PPT2 Phosphoenolpyruvate/phosphate translocator 2, chloroplastic in Oryza sativa

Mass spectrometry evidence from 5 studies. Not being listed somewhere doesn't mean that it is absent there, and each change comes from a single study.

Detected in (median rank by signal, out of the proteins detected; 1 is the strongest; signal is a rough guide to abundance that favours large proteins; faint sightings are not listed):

* leaf (Oryza sativa with Magnaporthe oryzae) | rank 160 of 2300 (1 study)
* leaf | rank 1200 of 5400 (4 studies, 140 to 2400)
* seedling | rank 2300 of 4200 (1 study)
* seed | rank 3300 of 6000 (1 study)

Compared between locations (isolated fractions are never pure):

* seed vs leaf, in Oryza sativa: 2.4× lower (n=3)